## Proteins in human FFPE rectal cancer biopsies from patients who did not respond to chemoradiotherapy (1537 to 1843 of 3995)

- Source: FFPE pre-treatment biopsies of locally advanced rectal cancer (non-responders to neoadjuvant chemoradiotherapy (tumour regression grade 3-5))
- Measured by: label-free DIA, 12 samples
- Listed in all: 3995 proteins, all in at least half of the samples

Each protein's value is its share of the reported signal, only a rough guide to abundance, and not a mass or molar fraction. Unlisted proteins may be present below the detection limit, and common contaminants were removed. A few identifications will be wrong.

1537. SEPHS2; 53 ppm
1538. SUGT1; 53 ppm
1539. C11orf54; 53 ppm
1540. COMTD1; 53 ppm
1541. SCP2; 53 ppm
1542. DBNL; 53 ppm
1543. IST1; 53 ppm
1544. U2SURP; 53 ppm
1545. U2AF2; 53 ppm
1546. PON2; 53 ppm
1547. MRPS15; 53 ppm
1548. HMGB3; 53 ppm
1549. PHGDH; 52 ppm
1550. ACBD3; 52 ppm
1551. COL4A2; 52 ppm
1552. RTN3; 52 ppm
1553. CHMP6; 52 ppm
1554. NUDCD1; 52 ppm
1555. RRAGA; 52 ppm
1556. CPOX; 52 ppm
1557. MAP2K1; 52 ppm
1558. OAT; 52 ppm
1559. STMN1; 52 ppm
1560. SERPINF2; 52 ppm
1561. MRPL50; 52 ppm
1562. ACADSB; 52 ppm
1563. ABHD10; 52 ppm
1564. FKBP4; 52 ppm
1565. CD99; 52 ppm
1566. CAVIN3; 52 ppm
1567. SRC; 52 ppm
1568. TTC38; 51 ppm
1569. MRPS9; 51 ppm
1570. PSMD9; 51 ppm
1571. PAK1/PAK2; 51 ppm
1572. BLVRA; 51 ppm
1573. EPHX2; 51 ppm
1574. MRPS33; 51 ppm
1575. NUCKS1; 51 ppm
1576. GNAQ; 51 ppm
1577. WDR77; 51 ppm
1578. ABCF1; 51 ppm
1579. PCCB; 51 ppm
1580. RARS1; 51 ppm
1581. RANBP1; 51 ppm
1582. REEP5; 51 ppm
1583. PRSS8; 51 ppm
1584. MRPL1; 51 ppm
1585. PTBP3; 50 ppm
1586. SELENOH; 50 ppm
1587. STXBP5; 50 ppm
1588. ENTPD5; 50 ppm
1589. CZIB; 50 ppm
1590. STAU1; 50 ppm
1591. COPS4; 50 ppm
1592. RRBP1; 50 ppm
1593. BCAP31; 50 ppm
1594. SEC13; 50 ppm
1595. DDX19A; 50 ppm
1596. RETSAT; 50 ppm
1597. TLN1; 50 ppm
1598. FAM120A; 50 ppm
1599. PSMC6; 50 ppm
1600. FAH; 50 ppm
1601. RABAC1; 50 ppm
1602. ARL8A/ARL8B; 50 ppm
1603. MRPL49; 50 ppm
1604. SLC3A2; 50 ppm
1605. TPMT; 50 ppm
1606. MMP9; 50 ppm
1607. SKIC8; 50 ppm
1608. CAB39; 49 ppm
1609. DUSP3; 49 ppm
1610. LIN7C; 49 ppm
1611. GPD2; 49 ppm
1612. ACOT1; 49 ppm
1613. NUDC; 49 ppm
1614. LETM1; 49 ppm
1615. MIEF1; 49 ppm
1616. G3BP2; 49 ppm
1617. GRPEL1; 49 ppm
1618. CYSTM1; 49 ppm
1619. RPE; 49 ppm
1620. NDUFB6; 49 ppm
1621. SELENOF; 49 ppm
1622. VPS4B; 49 ppm
1623. CES1; 49 ppm
1624. MRPS18B; 49 ppm
1625. BDH2; 49 ppm
1626. AIMP1; 49 ppm
1627. CFB; 49 ppm
1628. HAAO; 48 ppm
1629. DYNC1I2; 48 ppm
1630. PSMD7; 48 ppm
1631. ABI1; 48 ppm
1632. AZGP1; 48 ppm
1633. SAA4; 48 ppm
1634. SCO2; 48 ppm
1635. IRGQ; 48 ppm
1636. NDUFA8; 48 ppm
1637. MTAP; 48 ppm
1638. USP14; 48 ppm
1639. POLDIP2; 48 ppm
1640. PDIA5; 48 ppm
1641. GOLM1; 48 ppm
1642. TOR1AIP1; 48 ppm
1643. BCAT2; 48 ppm
1644. PMPCB; 48 ppm
1645. MRPL58; 48 ppm
1646. SFXN2; 48 ppm
1647. SKP1; 48 ppm
1648. ASPH; 48 ppm
1649. HSPH1; 47 ppm
1650. EXOSC5; 47 ppm
1651. VAMP3; 47 ppm
1652. PABPC4; 47 ppm
1653. NT5C; 47 ppm
1654. C1QB; 47 ppm
1655. AP1B1; 47 ppm
1656. STXBP2; 47 ppm
1657. PSMC5; 47 ppm
1658. CTSA; 47 ppm
1659. EMC2; 47 ppm
1660. MRPL55; 47 ppm
1661. RAB1B; 47 ppm
1662. SMAP1; 47 ppm
1663. A1BG; 47 ppm
1664. NCEH1; 47 ppm
1665. ATP2A2; 47 ppm
1666. ANKRD22; 47 ppm
1667. MRPL3; 47 ppm
1668. GCDH; 47 ppm
1669. DNPEP; 47 ppm
1670. PDLIM5; 47 ppm
1671. PTPN6; 47 ppm
1672. COQ5; 47 ppm
1673. CHP1; 47 ppm
1674. GLIPR2; 47 ppm
1675. TBL2; 47 ppm
1676. ATP6V1G1; 47 ppm
1677. EMG1; 47 ppm
1678. NUDT16; 46 ppm
1679. AP3B1; 46 ppm
1680. ACP2; 46 ppm
1681. UBQLN2; 46 ppm
1682. PCBD2; 46 ppm
1683. CA8; 46 ppm
1684. ST6GALNAC1; 46 ppm
1685. TINAGL1; 46 ppm
1686. PKP2; 46 ppm
1687. NUP93; 46 ppm
1688. ME1; 46 ppm
1689. PSMD6; 46 ppm
1690. NDUFB3; 46 ppm
1691. UBLCP1; 46 ppm
1692. COPG1; 46 ppm
1693. TMOD3; 46 ppm
1694. PSMD10; 46 ppm
1695. PTGR1; 46 ppm
1696. MTPN; 46 ppm
1697. HTRA2; 46 ppm
1698. FN3KRP; 46 ppm
1699. MTARC2; 46 ppm
1700. BAG6; 46 ppm
1701. ANXA13; 46 ppm
1702. HNMT; 46 ppm
1703. PACSIN2; 46 ppm
1704. DENR; 46 ppm
1705. EPS8L2; 45 ppm
1706. MUC13; 45 ppm
1707. ALDH4A1; 45 ppm
1708. DARS2; 45 ppm
1709. EMC3; 45 ppm
1710. CD151; 45 ppm
1711. DEK; 45 ppm
1712. RTRAF; 45 ppm
1713. ETFDH; 45 ppm
1714. GALNT7; 45 ppm
1715. NSUN2; 45 ppm
1716. RDH11; 45 ppm
1717. ACSL5; 45 ppm
1718. TBCB; 45 ppm
1719. STT3A; 45 ppm
1720. GSTT1; 45 ppm
1721. CPQ; 45 ppm
1722. TMEM33; 45 ppm
1723. RDH14; 45 ppm
1724. GABARAPL2; 45 ppm
1725. ADAM10; 45 ppm
1726. IMPDH2; 45 ppm
1727. DUSP23; 44 ppm
1728. TSFM; 44 ppm
1729. PPP2R2A; 44 ppm
1730. SLC39A11; 44 ppm
1731. PARP1; 44 ppm
1732. PSMC3; 44 ppm
1733. FAHD1; 44 ppm
1734. PURB; 44 ppm
1735. ORM2; 44 ppm
1736. COPS5; 44 ppm
1737. MPG; 44 ppm
1738. ATP6AP1; 44 ppm
1739. EXOSC4; 44 ppm
1740. PDCD5; 44 ppm
1741. CORO7; 44 ppm
1742. NECAP2; 44 ppm
1743. MARS1; 44 ppm
1744. GLS; 44 ppm
1745. NAXD; 44 ppm
1746. XPNPEP1; 44 ppm
1747. RTN1; 44 ppm
1748. COL15A1; 44 ppm
1749. GAR1; 44 ppm
1750. NFYC; 44 ppm
1751. STX12; 44 ppm
1752. COPS8; 44 ppm
1753. GLRX3; 44 ppm
1754. NID1; 43 ppm
1755. ILK; 43 ppm
1756. C1QBP; 43 ppm
1757. COQ7; 43 ppm
1758. PFDN2; 43 ppm
1759. GGCT; 43 ppm
1760. FXN; 43 ppm
1761. RMDN1; 43 ppm
1762. MRPL28; 43 ppm
1763. OXCT1; 43 ppm
1764. MAGT1; 43 ppm
1765. NEB; 43 ppm
1766. SAR1B; 43 ppm
1767. CELF1; 43 ppm
1768. BRK1; 43 ppm
1769. NDUFAF3; 43 ppm
1770. PNPO; 43 ppm
1771. HNRNPH2; 43 ppm
1772. MRPL2; 43 ppm
1773. ACLY; 43 ppm
1774. ITGA5; 43 ppm
1775. PRKDC; 43 ppm
1776. AOC1; 43 ppm
1777. EXOSC2; 43 ppm
1778. FN3K; 43 ppm
1779. TTLL12; 43 ppm
1780. XRN2; 43 ppm
1781. UROD; 43 ppm
1782. ARRB1; 43 ppm
1783. OSGEP; 43 ppm
1784. UAP1; 43 ppm
1785. TWF2; 42 ppm
1786. PRKAG1; 42 ppm
1787. NCBP2; 42 ppm
1788. MRPL39; 42 ppm
1789. CASP6; 42 ppm
1790. APOL2; 42 ppm
1791. IGLV1-47; 42 ppm
1792. TMEM11; 42 ppm
1793. GOLPH3L; 42 ppm
1794. TIMM13; 42 ppm
1795. MRPL24; 42 ppm
1796. EMC6; 42 ppm
1797. SF3B6; 42 ppm
1798. ALG5; 42 ppm
1799. CPT2; 42 ppm
1800. EPRS1; 42 ppm
1801. DNM1L; 42 ppm
1802. GMFB; 42 ppm
1803. DECR2; 42 ppm
1804. TNPO2/TNPO1; 42 ppm
1805. IGHV6-1; 42 ppm
1806. BAG2; 42 ppm
1807. CD9; 42 ppm
1808. PPP4C; 42 ppm
1809. PRR15; 42 ppm
1810. DCTN2; 42 ppm
1811. VPS36; 41 ppm
1812. RO60; 41 ppm
1813. C11orf98; 41 ppm
1814. HMGN1; 41 ppm
1815. NAA15; 41 ppm
1816. AP1M2; 41 ppm
1817. RBP4; 41 ppm
1818. SF1; 41 ppm
1819. UCHL5; 41 ppm
1820. LEMD2; 41 ppm
1821. SPN; 41 ppm
1822. OSTC; 41 ppm
1823. POLR1C; 41 ppm
1824. CHMP2B; 41 ppm
1825. NAP1L1; 41 ppm
1826. NDUFS7; 41 ppm
1827. LCMT1; 41 ppm
1828. TBC1D8B; 41 ppm
1829. CBR3; 41 ppm
1830. BROX; 41 ppm
1831. NUDT16L1; 41 ppm
1832. HSD11B2; 41 ppm
1833. RHEB; 41 ppm
1834. TRAPPC8; 41 ppm
1835. EML2; 41 ppm
1836. CACYBP; 41 ppm
1837. FUCA2; 41 ppm
1838. SNRPB2; 41 ppm
1839. PEA15; 41 ppm
1840. CRKL; 41 ppm
1841. DHODH; 41 ppm
1842. LIMS1; 41 ppm
1843. RBP1; 40 ppm